Title: Flavobacterium johnsoniae Fjoh_1561 (RagB/SusD domain protein)

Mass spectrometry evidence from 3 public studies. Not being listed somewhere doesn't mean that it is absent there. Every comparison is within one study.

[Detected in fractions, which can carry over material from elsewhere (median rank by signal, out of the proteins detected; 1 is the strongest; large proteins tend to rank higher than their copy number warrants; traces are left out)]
- cultured cells, outer membrane: #32 of 1800 (1 study)
- cultured cells, culture medium: #29 of 1200 (1 study)
- cultured cells, membranes: #110 of 1700 (2 studies, 17 to 200)
- cultured cells, soluble fraction: #220 of 2400 (1 study)

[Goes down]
- outer membrane fraction of Flavobacterium johnsoniae UW101 grown in CYE medium; lolB1 deletion vs wild type: 7.6× (n=5)
- membranes of Flavobacterium johnsoniae UW101 bamA depletion strain grown in CYE medium; BamA depletion (aTC removed 6 h) vs BamA induced (with aTC): 1.8× (n=3)